hexd beta-N-acetylhexosaminidase in Danio rerio

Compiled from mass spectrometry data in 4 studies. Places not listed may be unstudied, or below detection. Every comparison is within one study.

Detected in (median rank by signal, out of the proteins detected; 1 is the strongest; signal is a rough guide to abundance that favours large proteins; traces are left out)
sperm: rank 780 of 4700 (1 study)
embryo: rank 3400 of 5700 (2 studies, 2200 to 4700)

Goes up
zebrafish PAC2 embryonic cell line cultured cells | day 28 (late stationary phase) vs day 4 (early exponential phase) | 2.2x (n=3)
zebrafish PAC2 embryonic cell line cultured cells | day 18 (early stationary phase) vs day 7 (mid-exponential phase) | 2.2x (n=3)